## Proteins of wild-type mouse gastrocnemius muscle (1 to 338 of 2711)

Gastrocnemius muscle was taken from adult male wild-type mice, which served as controls in a study of COX10 loss. The gastrocnemius is a calf muscle made mostly of fast, glycolytic fibres. Proteins were measured by label-free data-independent acquisition mass spectrometry.

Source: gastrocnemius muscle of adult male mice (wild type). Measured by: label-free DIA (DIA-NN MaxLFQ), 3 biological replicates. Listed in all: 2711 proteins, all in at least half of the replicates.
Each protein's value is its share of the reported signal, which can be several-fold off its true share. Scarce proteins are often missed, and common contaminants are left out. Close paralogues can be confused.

rank	gene_name	protein_id	protein	amount (%)
1	Ckm	P07310	Creatine kinase M-type	7
2	Myh4	Q5SX39	Myosin-4	6
3	Gapdh	P16858	Glyceraldehyde-3-phosphate dehydrogenase	4.8
4	Myh7b/Myh3/Myh8/…	A2AQP0	Myosin-7B	4
5	Aldoa	P05064	Fructose-bisphosphate aldolase A	2.3
6	Myl1	P05977	Myosin light chain 1/3, skeletal muscle isoform	2.2
7	Tpm1	P58771	Tropomyosin alpha-1 chain	2
8	Eno3	P21550	Beta-enolase	1.7
9	Pygm	Q9WUB3	Glycogen phosphorylase, muscle form	1.6
10	Myh6/Myh7	Q02566	Myosin-6	1.5
11	Atp2a1	Q8R429	Sarcoplasmic/endoplasmic reticulum calcium ATPase 1	1.4
12	Mybpc2	Q5XKE0	Myosin-binding protein C, fast-type	1.4
13	Tnnt3	Q9QZ47	Troponin T, fast skeletal muscle	1.2
14	Ldha	P06151	L-lactate dehydrogenase A chain	1.1
15	Pgam2	O70250	Phosphoglycerate mutase 2	1.1
16	Tnni2	P13412	Troponin I, fast skeletal muscle	1.1
17	Slc25a4/Slc25a5	P48962	ADP/ATP translocase 1	0.96
18	Pkm	P52480	Pyruvate kinase PKM	0.95
19	Tpi1	P17751	Triosephosphate isomerase	0.94
20	Pygb/Pygl/Pygm	Q8CI94	Glycogen phosphorylase, brain form	0.93
21	Pvalb	P32848	Parvalbumin alpha	0.91
22	Tpm2	P58774	Tropomyosin beta chain	0.87
23	Actn3	O88990	Alpha-actinin-3	0.85
24	Ca3	P16015	Carbonic anhydrase 3	0.75
25	Casq1	O09165	Calsequestrin-1	0.71
26	Atp2a3/Atp2a1	Q64518	Sarcoplasmic/endoplasmic reticulum calcium ATPase 3	0.61
27	Atp5f1b	P56480	ATP synthase F(1) complex catalytic subunit beta, mitochondrial	0.6
28	Ckmt2	Q6P8J7	Creatine kinase S-type, mitochondrial	0.55
29	Pgk1	P09411	Phosphoglycerate kinase 1	0.5
30	Ldb3	Q9JKS4	LIM domain-binding protein 3	0.42
31	Atp5f1a	Q03265	ATP synthase F(1) complex subunit alpha, mitochondrial	0.41
32	Acta1	P68134	Actin, alpha skeletal muscle	0.39
33	Cyb5a	P56395	Cytochrome b5	0.39
34	Mdh2	P08249	Malate dehydrogenase, mitochondrial	0.34
35	Ttn	A2ASS6	Titin	0.34
36	Pgm1	Q9D0F9	Phosphoglucomutase-1	0.32
37	Cs	Q9CZU6	Citrate synthase, mitochondrial	0.31
38	Mdh1	P14152	Malate dehydrogenase, cytoplasmic	0.29
39	Myoz1	Q9JK37	Myozenin-1	0.28
40	Myh1	Q5SX40	Myosin-1	0.28
41	Myom1	Q62234	Myomesin-1	0.27
42	Vdac1	Q60932	Non-selective voltage-gated ion channel VDAC1	0.25
43	Eef1a1/Eef1a2	P10126	Elongation factor 1-alpha 1	0.24
44	Pdlim7	Q3TJD7	PDZ and LIM domain protein 7	0.24
45	Pfkm	P47857	ATP-dependent 6-phosphofructokinase, muscle type	0.22
46	Aco2	Q99KI0	Aconitate hydratase, mitochondrial	0.22
47	Gpd1	P13707	Glycerol-3-phosphate dehydrogenase [NAD(+)], cytoplasmic	0.22
48	Park7	Q99LX0	Parkinson disease protein 7 homolog	0.21
49	Slc25a3	Q8VEM8	Solute carrier family 25 member 3	0.2
50	Ampd1	Q3V1D3	AMP deaminase 1	0.2
51	Gpi	P06745	Glucose-6-phosphate isomerase	0.19
52	Ak1	Q9R0Y5	Adenylate kinase isoenzyme 1	0.19
53	H2bc7/H2bc9/H2bc4/…	P10853	Histone H2B type 1-F/J/L	0.19
54	Fabp3	P11404	Fatty acid-binding protein, heart	0.18
55	Pfkl/Pfkm/Pfkp	P12382	ATP-dependent 6-phosphofructokinase, liver type	0.17
56	Actn2	Q9JI91	Alpha-actinin-2	0.17
57	Mtco2	P00405	Cytochrome c oxidase subunit 2	0.17
58	Ampd3/Ampd1	O08739	AMP deaminase 3	0.15
59	Srl	Q7TQ48	Sarcalumenin	0.14
60	Hbb-b1	P02088	Hemoglobin subunit beta-1	0.14
61	Got2	P05202	Aspartate aminotransferase, mitochondrial	0.13
62	Atp5f1d	Q9D3D9	ATP synthase F(1) complex subunit delta, mitochondrial	0.13
63	Hspa8	P63017	Heat shock cognate 71 kDa protein	0.13
64	Myh8	P13542	Myosin-8	0.13
65	H2ax	P27661	Histone H2AX	0.13
66	H3-5/H3c1/H3c2/…	P02301	Histone H3.3C	0.13
67	Akr1b1	P45376	Aldo-keto reductase family 1 member B1	0.13
68	Des	P31001	Desmin	0.12
69	Eno1	P17182	Alpha-enolase	0.12
70	Lgals1	P16045	Galectin-1	0.11
71	Nme1/Nme2	P15532	Nucleoside diphosphate kinase A	0.11
72	Rps27a	P62983	Ubiquitin-ribosomal protein eS31 fusion protein	0.11
73	Got1	P05201	Aspartate aminotransferase, cytoplasmic	0.11
74	Synm	Q70IV5	Synemin	0.11
75	Ryr1	E9PZQ0	Ryanodine receptor 1	0.1
76	Dld	O08749	Dihydrolipoyl dehydrogenase, mitochondrial	0.1
77	Prdx1	P35700	Peroxiredoxin-1	0.1
78	Pdha1	P35486	Pyruvate dehydrogenase E1 component subunit alpha, somatic form, mitochondrial	0.1
79	Cox4i1	P19783	Cytochrome c oxidase subunit 4 isoform 1, mitochondrial	0.1
80	Idh3a	Q9D6R2	Isocitrate dehydrogenase [NAD] subunit alpha, mitochondrial	0.099
81	Etfa	Q99LC5	Electron transfer flavoprotein subunit alpha, mitochondrial	0.098
82	Dlst	Q9D2G2	Dihydrolipoyllysine-residue succinyltransferase component of 2-oxoglutarate dehydrogenase complex, mitochondrial	0.092
83	Pdlim5	Q8CI51	PDZ and LIM domain protein 5	0.091
84	Uqcrc1	Q9CZ13	Cytochrome b-c1 complex subunit 1, mitochondrial	0.091
85	Myl3	P09542	Myosin light chain 3	0.09
86	Ugp2	Q91ZJ5	UTP--glucose-1-phosphate uridylyltransferase	0.09
87	Myot	Q9JIF9	Myotilin	0.09
88	Ndrg2	Q9QYG0	Protein NDRG2	0.087
89	Pdhb	Q9D051	Pyruvate dehydrogenase E1 component subunit beta, mitochondrial	0.087
90	Mybph	P70402	Myosin-binding protein H	0.086
91	Dlat	Q8BMF4	Dihydrolipoyllysine-residue acetyltransferase component of pyruvate dehydrogenase complex, mitochondrial	0.086
92	H4c1	P62806	Histone H4	0.084
93	Pebp1	P70296	Phosphatidylethanolamine-binding protein 1	0.083
94	Gstm1	P10649	Glutathione S-transferase Mu 1	0.082
95	Cox5a	P12787	Cytochrome c oxidase subunit 5A, mitochondrial	0.081
96	Ckmt1/Ckmt2	P30275	Creatine kinase U-type, mitochondrial	0.081
97	Ndufa12	Q7TMF3	NADH dehydrogenase [ubiquinone] 1 alpha subcomplex subunit 12	0.077
98	Mpz	P27573	Myelin protein P0	0.077
99	Uqcrfs1	Q9CR68	Cytochrome b-c1 complex subunit Rieske, mitochondrial	0.075
100	Fabp4	P04117	Fatty acid-binding protein, adipocyte	0.075
101	Slc25a12	Q8BH59	Electrogenic aspartate/glutamate antiporter SLC25A12, mitochondrial	0.074
102	Acadl	P51174	Long-chain specific acyl-CoA dehydrogenase, mitochondrial	0.074
103	Mb	P04247	Myoglobin	0.073
104	Rtn2	O70622	Reticulon-2	0.073
105	Hsp90ab1	P11499	Heat shock protein HSP 90-beta	0.073
106	Eef1a2	P62631	Elongation factor 1-alpha 2	0.072
107	Uqcrc2	Q9DB77	Cytochrome b-c1 complex subunit 2, mitochondrial	0.072
108	Smyd1	P97443	Histone-lysine N-methyltransferase Smyd1	0.072
109	Ppia	P17742	Peptidyl-prolyl cis-trans isomerase A	0.071
110	Suclg1	Q9WUM5	Succinate--CoA ligase [ADP/GDP-forming] subunit alpha, mitochondrial	0.069
111	Cyc1	Q9D0M3	Cytochrome c1, heme protein, mitochondrial	0.069
112	Etfb	Q9DCW4	Electron transfer flavoprotein subunit beta	0.069
113	Flnc	Q8VHX6	Filamin-C	0.069
114	Apobec2	Q9WV35	C->U-editing enzyme APOBEC-2	0.067
115	Tubb4b/Tubb5/Tubb2a/…	P68372	Tubulin beta-4B chain	0.067
116	Sucla2	Q9Z2I9	Succinate--CoA ligase [ADP-forming] subunit beta, mitochondrial	0.065
117	Klhl41	A2AUC9	Kelch-like protein 41	0.065
118	Bin1	O08539	Myc box-dependent-interacting protein 1	0.065
119	Hadhb	Q99JY0	Trifunctional enzyme subunit beta, mitochondrial	0.065
120	Hint1	P70349	Adenosine 5'-monophosphoramidase HINT1	0.064
121	Atp5me	Q06185	ATP synthase F(0) complex subunit e, mitochondrial	0.064
122	Ndufs1	Q91VD9	NADH-ubiquinone oxidoreductase 75 kDa subunit, mitochondrial	0.063
123	Sod1	P08228	Superoxide dismutase [Cu-Zn]	0.062
124	Cycs	P62897	Cytochrome c, somatic	0.061
125	Tnnc2	P20801	Troponin C, skeletal muscle	0.061
126	Atp5f1c	Q91VR2	ATP synthase F(1) complex subunit gamma, mitochondrial	0.06
127	Tuba4a	P68368	Tubulin alpha-4A chain	0.06
128	Fh	P97807	Fumarate hydratase, mitochondrial	0.06
129	Sypl2	O89104	Synaptophysin-like protein 2	0.06
130	Hadha	Q8BMS1	Trifunctional enzyme subunit alpha, mitochondrial	0.059
131	Vdac2	Q60930	Non-selective voltage-gated ion channel VDAC2	0.059
132	Atp5pd	Q9DCX2	ATP synthase peripheral stalk subunit d, mitochondrial	0.058
133	Ldhb	P16125	L-lactate dehydrogenase B chain	0.056
134	Tf	Q921I1	Serotransferrin	0.054
135	Synpo2	Q91YE8	Synaptopodin-2	0.054
136	Adss1	P28650	Adenylosuccinate synthetase isozyme 1	0.054
137	Ndufa4	Q62425	Cytochrome c oxidase subunit NDUFA4	0.052
138	Sfn/Ywhag/Ywhae/…	O70456	14-3-3 protein sigma	0.052
139	Nipsnap2	O55126	Protein NipSnap homolog 2	0.052
140	Acadm	P45952	Medium-chain specific acyl-CoA dehydrogenase, mitochondrial	0.051
141	Capza2	P47754	F-actin-capping protein subunit alpha-2	0.05
142	Myh11	O08638	Myosin-11	0.05
143	Atp5po	Q9DB20	ATP synthase peripheral stalk subunit OSCP, mitochondrial	0.05
144	Actb/Actg1	P60710	Actin, cytoplasmic 1	0.049
145	Ndufb10	Q9DCS9	NADH dehydrogenase [ubiquinone] 1 beta subcomplex subunit 10	0.048
146	Vdac3	Q60931	Non-selective voltage-gated ion channel VDAC3	0.048
147	H1-2	P15864	Histone H1.2	0.048
148	Nme2	Q01768	Nucleoside diphosphate kinase B	0.048
149	Ndufv2	Q9D6J6	NADH dehydrogenase [ubiquinone] flavoprotein 2, mitochondrial	0.047
150	Idh2	P54071	Isocitrate dehydrogenase [NADP], mitochondrial	0.046
151	Plec	Q9QXS1	Plectin	0.046
152	Capzb	P47757	F-actin-capping protein subunit beta	0.046
153	Sdha	Q8K2B3	Succinate dehydrogenase [ubiquinone] flavoprotein subunit, mitochondrial	0.046
154	Prr33	Q8C494	Proline-rich protein 33	0.045
155	Myoz3	Q8R4E4	Myozenin-3	0.045
156	Obscn	A2AAJ9	Obscurin	0.045
157	Fhl1	P97447	Four and a half LIM domains protein 1	0.044
158	Trdn	E9Q9K5	Triadin	0.044
159	Acat1	Q8QZT1	Acetyl-CoA acetyltransferase, mitochondrial	0.044
160	Phkb	Q7TSH2	Phosphorylase b kinase regulatory subunit beta	0.044
161	Phka1	P18826	Phosphorylase b kinase regulatory subunit alpha, skeletal muscle isoform	0.043
162	Prdx4	O08807	Peroxiredoxin-4	0.043
163	Idh3g	P70404	Isocitrate dehydrogenase [NAD] subunit gamma 1, mitochondrial	0.043
164	Trim72	Q1XH17	Tripartite motif-containing protein 72	0.042
165	Atp5pb	Q9CQQ7	ATP synthase peripheral stalk subunit b, mitochondrial	0.042
166	Ndufa7	Q9Z1P6	NADH dehydrogenase [ubiquinone] 1 alpha subcomplex subunit 7	0.042
167	Ndufb11	O09111	NADH dehydrogenase [ubiquinone] 1 beta subcomplex subunit 11, mitochondrial	0.041
168	Prdx6	O08709	Peroxiredoxin-6	0.041
169	Gys1	Q9Z1E4	Glycogen [starch] synthase, muscle	0.041
170	Ndufa10	Q99LC3	NADH dehydrogenase [ubiquinone] 1 alpha subcomplex subunit 10, mitochondrial	0.04
171	Glo1	Q9CPU0	Lactoylglutathione lyase	0.04
172	Ywhag	P61982	14-3-3 protein gamma	0.04
173	Cpt1b	Q924X2	Carnitine O-palmitoyltransferase 1, muscle isoform	0.04
174	Eef2	P58252	Elongation factor 2	0.04
175	Ogdh	Q60597	2-oxoglutarate dehydrogenase complex component E1	0.039
176	Vcp	Q01853	Transitional endoplasmic reticulum ATPase	0.039
177	Myh7	Q91Z83	Myosin-7	0.038
178	Hadh	Q61425	Hydroxyacyl-coenzyme A dehydrogenase, mitochondrial	0.038
179	Pdlim3	O70209	PDZ and LIM domain protein 3	0.038
180	Prdx2	Q61171	Peroxiredoxin-2	0.038
181	Cox6c	Q9CPQ1	Cytochrome c oxidase subunit 6C	0.037
182	Anxa6	P14824	Annexin A6	0.037
183	Mif	P34884	Macrophage migration inhibitory factor	0.037
184	Ndufb8	Q9D6J5	NADH dehydrogenase [ubiquinone] 1 beta subcomplex subunit 8, mitochondrial	0.036
185	Prdx3	P20108	Thioredoxin-dependent peroxide reductase, mitochondrial	0.036
186	Fkbp1a	P26883	Peptidyl-prolyl cis-trans isomerase FKBP1A	0.036
187	Cox5b	P19536	Cytochrome c oxidase subunit 5B, mitochondrial	0.036
188	Serpinb6	Q60854	Serpin B6	0.036
189	Ube2n	P61089	Ubiquitin-conjugating enzyme E2 N	0.036
190	Tmod4	Q9JLH8	Tropomodulin-4	0.036
191	Atp1a2	Q6PIE5	Sodium/potassium-transporting ATPase subunit alpha-2	0.035
192	Atp5mf	P56135	ATP synthase F(0) complex subunit f, mitochondrial	0.035
193	Fmod	P50608	Fibromodulin	0.035
194	Uqcrb	Q9D855	Cytochrome b-c1 complex subunit 7	0.035
195	Immt	Q8CAQ8	MICOS complex subunit Mic60	0.035
196	Hspa9	P38647	Stress-70 protein, mitochondrial	0.035
197	Sod2	P09671	Superoxide dismutase [Mn], mitochondrial	0.034
198	Acadvl	P50544	Very long-chain specific acyl-CoA dehydrogenase, mitochondrial	0.034
199	Col3a1	P08121	Collagen alpha-1(III) chain	0.034
200	Ndufa13	Q9ERS2	NADH dehydrogenase [ubiquinone] 1 alpha subcomplex subunit 13	0.034
201	Ndufv1	Q91YT0	NADH dehydrogenase [ubiquinone] flavoprotein 1, mitochondrial	0.033
202	Macrod1	Q922B1	ADP-ribose glycohydrolase MACROD1	0.033
203	Serpina1b/Serpina1d/Serpina1e	P22599	Alpha-1-antitrypsin 1-2	0.033
204	Lum	P51885	Lumican	0.033
205	Hspa2/Hspa8	P17156	Heat shock-related 70 kDa protein 2	0.033
206	Slc25a11	Q9CR62	Mitochondrial 2-oxoglutarate/malate carrier protein	0.032
207	Ube2v1/Ube2v2	Q9CZY3	Ubiquitin-conjugating enzyme E2 variant 1	0.031
208	Cox6b1	P56391	Cytochrome c oxidase subunit 6B1	0.031
209	Eif5a	P63242	Eukaryotic translation initiation factor 5A-1	0.031
210	Aldh1a1	P24549	Aldehyde dehydrogenase 1A1	0.031
211	Ndufs4	Q9CXZ1	NADH dehydrogenase [ubiquinone] iron-sulfur protein 4, mitochondrial	0.031
212	Hhatl	Q9D1G3	Protein-cysteine N-palmitoyltransferase HHAT-like protein	0.031
213	Mylk2	Q8VCR8	Myosin light chain kinase 2, skeletal/cardiac muscle	0.03
214	Ndufs2	Q91WD5	NADH dehydrogenase [ubiquinone] iron-sulfur protein 2, mitochondrial	0.03
215	Prps1	Q9D7G0	Ribose-phosphate pyrophosphokinase 1	0.03
216	Acaa2	Q8BWT1	3-ketoacyl-CoA thiolase, mitochondrial	0.03
217	Gyg1	Q9R062	Glycogenin-1	0.03
218	Hspe1	Q64433	10 kDa heat shock protein, mitochondrial	0.03
219	Cavin1	O54724	Caveolae-associated protein 1	0.03
220	Sdhb	Q9CQA3	Succinate dehydrogenase [ubiquinone] iron-sulfur subunit, mitochondrial	0.029
221	Myl2	P51667	Myosin regulatory light chain 2, ventricular/cardiac muscle isoform	0.029
222	Pgp	Q8CHP8	Glycerol-3-phosphate phosphatase	0.029
223	Eno2	P17183	Gamma-enolase	0.029
224	Hspd1	P63038	60 kDa heat shock protein, mitochondrial	0.029
225	Hspa5	P20029	Endoplasmic reticulum chaperone BiP	0.029
226	Gpd2	Q64521	Glycerol-3-phosphate dehydrogenase, mitochondrial	0.029
227	Gatd3	Q9D172	Glutamine amidotransferase-like class 1 domain-containing protein 3, mitochondrial	0.029
228	Aamdc	Q8R0P4	Mth938 domain-containing protein	0.028
229	Ctsd	P18242	Cathepsin D	0.028
230	Ppp1ca/Ppp1cb/Ppp1cc	P62137	Serine/threonine-protein phosphatase PP1-alpha catalytic subunit	0.028
231	Dcn	P28654	Decorin	0.028
232	Tecr	Q9CY27	Very-long-chain enoyl-CoA reductase	0.028
233	Prdx5	P99029	Peroxiredoxin-5, mitochondrial	0.028
234	Ywhae	P62259	14-3-3 protein epsilon	0.027
235	Phb1	P67778	Prohibitin 1	0.027
236	Acsl1	P41216	Long-chain-fatty-acid--CoA ligase 1	0.027
237	Vim	P20152	Vimentin	0.027
238	Smtnl1	Q99LM3	Smoothelin-like protein 1	0.027
239	Cmbl	Q8R1G2	Carboxymethylenebutenolidase homolog	0.027
240	Uqcrq	Q9CQ69	Cytochrome b-c1 complex subunit 8	0.026
241	Oxct1	Q9D0K2	Succinyl-CoA:3-ketoacid coenzyme A transferase 1, mitochondrial	0.026
242	Me1	P06801	NADP-dependent malic enzyme	0.026
243	Naca	P70670	Nascent polypeptide-associated complex subunit alpha, muscle-specific form	0.026
244	Hdgf	P51859	Hepatoma-derived growth factor	0.026
245	P4hb	P09103	Protein disulfide-isomerase	0.026
246	Phkg1	P07934	Phosphorylase b kinase gamma catalytic chain, skeletal muscle/heart isoform	0.025
247	Pcmt1	P23506	Protein-L-isoaspartate(D-aspartate) O-methyltransferase	0.025
248	Esd	Q9R0P3	S-formylglutathione hydrolase	0.025
249	Ndufs7	Q9DC70	NADH dehydrogenase [ubiquinone] iron-sulfur protein 7, mitochondrial	0.025
250	Adh5	P28474	Alcohol dehydrogenase class-3	0.024
251	Ndufa9	Q9DC69	NADH dehydrogenase [ubiquinone] 1 alpha subcomplex subunit 9, mitochondrial	0.024
252	Tufm	Q8BFR5	Elongation factor Tu, mitochondrial	0.024
253	Col1a2	Q01149	Collagen alpha-2(I) chain	0.024
254	Ndufc2	Q9CQ54	NADH dehydrogenase [ubiquinone] 1 subunit C2	0.024
255	Ndufs3	Q9DCT2	NADH dehydrogenase [ubiquinone] iron-sulfur protein 3, mitochondrial	0.024
256	Aldh6a1	Q9EQ20	Methylmalonate-semialdehyde/malonate-semialdehyde dehydrogenase [acylating], mitochondrial	0.023
257	Coq9	Q8K1Z0	Ubiquinone biosynthesis protein COQ9, mitochondrial	0.023
258	Adsl	P54822	Adenylosuccinate lyase	0.023
259	Apoa1	Q00623	Apolipoprotein A-I	0.023
260	Col1a1	P11087	Collagen alpha-1(I) chain	0.023
261	Acp1	Q9D358	Low molecular weight phosphotyrosine protein phosphatase	0.022
262	Padi2	Q08642	Protein-arginine deiminase type-2	0.022
263	Smtnl2	Q8CI12	Smoothelin-like protein 2	0.021
264	Sar1a/Sar1b	P36536	Small COPII coat GTPase SAR1A	0.021
265	Txn	P10639	Thioredoxin	0.021
266	Decr1	Q9CQ62	2,4-dienoyl-CoA reductase [(3E)-enoyl-CoA-producing], mitochondrial	0.021
267	Ndufb7	Q9CR61	NADH dehydrogenase [ubiquinone] 1 beta subcomplex subunit 7	0.021
268	Apoo	Q9DCZ4	MICOS complex subunit Mic26	0.021
269	Nutf2	P61971	Nuclear transport factor 2	0.021
270	Arhgdia	Q99PT1	Rho GDP-dissociation inhibitor 1	0.021
271	Atp5f1e	P56382	ATP synthase F(1) complex subunit epsilon, mitochondrial	0.02
272	Cryab	P23927	Alpha-crystallin B chain	0.02
273	Fhl3	Q9R059	Four and a half LIM domains protein 3	0.02
274	Acyp2	P56375	Acylphosphatase-2	0.02
275	Sh3bgr	Q9WUZ7	SH3 domain-binding glutamic acid-rich protein	0.02
276	Atp5mg	Q9CPQ8	ATP synthase F(0) complex subunit g, mitochondrial	0.02
277	Cacna2d1	O08532	Voltage-dependent calcium channel subunit alpha-2/delta-1	0.02
278	Fth1	P09528	Ferritin heavy chain	0.02
279	Dhrs7c	Q8CHS7	Dehydrogenase/reductase SDR family member 7C	0.02
280	Eef1d	P57776	Elongation factor 1-delta	0.02
281	Tuba3a/Tuba4a/Tuba8	P05214	Tubulin alpha-3 chain	0.02
282	Hk2	O08528	Hexokinase-2	0.02
283	Ywhaz	P63101	14-3-3 protein zeta/delta	0.02
284	Mapre1	Q61166	Microtubule-associated protein RP/EB family member 1	0.02
285	Aqp1	Q02013	Aquaporin-1	0.02
286	Uba1	Q02053	Ubiquitin-like modifier-activating enzyme 1	0.02
287	Col6a1	Q04857	Collagen alpha-1(VI) chain	0.019
288	Phpt1	Q9DAK9	14 kDa phosphohistidine phosphatase	0.019
289	Hspb1	P14602	Heat shock protein beta-1	0.019
290	Echs1	Q8BH95	Enoyl-CoA hydratase, mitochondrial	0.019
291	Rpl27a	P14115	Large ribosomal subunit protein uL15	0.019
292	Hspb6	Q5EBG6	Heat shock protein beta-6	0.019
293	Grhpr	Q91Z53	Glyoxylate reductase/hydroxypyruvate reductase	0.019
294	Rps6	P62754	Small ribosomal subunit protein eS6	0.019
295	P01864	P01864	Ig gamma-2A chain C region secreted form	0.019
296	Mpc1	P63030	Mitochondrial pyruvate carrier 1	0.019
297	Mtatp8	P03930	ATP synthase F(0) complex subunit 8	0.019
298	Acot13	Q9CQR4	Acyl-coenzyme A thioesterase 13	0.019
299	Naxe	Q8K4Z3	NAD(P)H-hydrate epimerase	0.018
300	Nampt	Q99KQ4	Nicotinamide phosphoribosyltransferase	0.018
301	Stac3	Q8BZ71	SH3 and cysteine-rich domain-containing protein 3	0.018
302	Gsto1	O09131	Glutathione S-transferase omega-1	0.018
303	Samm50	Q8BGH2	Sorting and assembly machinery component 50 homolog	0.018
304	Lypla1	P97823	Acyl-protein thioesterase 1	0.018
305	Ran	P62827	GTP-binding nuclear protein Ran	0.018
306	Cox7a1	P56392	Cytochrome c oxidase subunit 7A1, mitochondrial	0.018
307	H1-4	P43274	Histone H1.4	0.017
308	Rpl18a	P62717	Large ribosomal subunit protein eL20	0.017
309	Cisd1	Q91WS0	CDGSH iron-sulfur domain-containing protein 1	0.017
310	Gstp1	P19157	Glutathione S-transferase P 1	0.017
311	Pfn2	Q9JJV2	Profilin-2	0.017
312	Cacnb1	Q8R3Z5	Voltage-dependent L-type calcium channel subunit beta-1	0.017
313	Chchd3	Q9CRB9	MICOS complex subunit Mic19	0.017
314	Spr	Q64105	Sepiapterin reductase	0.017
315	Rpl4	Q9D8E6	Large ribosomal subunit protein uL4	0.017
316	H1-0	P10922	Histone H1.0	0.017
317	Aldh4a1	Q8CHT0	Delta-1-pyrroline-5-carboxylate dehydrogenase, mitochondrial	0.017
318	Rpl6	P47911	Large ribosomal subunit protein eL6	0.017
319	Hpx	Q91X72	Hemopexin	0.017
320	Rab35	Q6PHN9	Ras-related protein Rab-35	0.017
321	Ppp2r1a	Q76MZ3	Serine/threonine-protein phosphatase 2A 65 kDa regulatory subunit A alpha isoform	0.016
322	Synpo2l	Q8BWB1	Synaptopodin 2-like protein	0.016
323	Jph2	Q9ET78	Junctophilin-2	0.016
324	Rpl23a	P62751	Large ribosomal subunit protein uL23	0.016
325	Aldh2	P47738	Aldehyde dehydrogenase, mitochondrial	0.016
326	Cacna1s	Q02789	Voltage-dependent L-type calcium channel subunit alpha-1S	0.016
327	Pfn1	P62962	Profilin-1	0.016
328	Eif3j1/Eif3j2	Q3UGC7	Eukaryotic translation initiation factor 3 subunit J-A	0.016
329	Tuba8	Q9JJZ2	Tubulin alpha-8 chain	0.016
330	Ogn	Q62000	Mimecan	0.016
331	Pdhx	Q8BKZ9	Pyruvate dehydrogenase protein X component, mitochondrial	0.016
332	Etfdh	Q921G7	Electron transfer flavoprotein-ubiquinone oxidoreductase, mitochondrial	0.016
333	Phb2	O35129	Prohibitin-2	0.016
334	Serpina1d	Q00897	Alpha-1-antitrypsin 1-4	0.016
335	Ivd	Q9JHI5	Isovaleryl-CoA dehydrogenase, mitochondrial	0.016
336	Prkaca/Prkacb	P05132	cAMP-dependent protein kinase catalytic subunit alpha	0.016
337	Atp1a1	Q8VDN2	Sodium/potassium-transporting ATPase subunit alpha-1	0.016
338	Vcl	Q64727	Vinculin	0.016

The most abundant proteins include myosins, creatine kinase M and glycolytic enzymes such as GAPDH, aldolase A and beta-enolase, as expected for a mainly fast-twitch muscle. Fast isoforms such as myosin-4, fast troponins, SERCA1 and alpha-actinin-3 rank high.